# NCU00050 Pyruvate dehydrogenase X component, Neurospora crassa [Q7RWS2]

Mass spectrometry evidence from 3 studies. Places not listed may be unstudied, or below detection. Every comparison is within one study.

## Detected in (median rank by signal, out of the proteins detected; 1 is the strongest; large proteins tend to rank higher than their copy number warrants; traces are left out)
- cultured cells — #410 of 3200 (2 studies, 400 to 410)
- mycelium — #670 of 3600 (1 study)
- conidia — #840 of 3600 (1 study)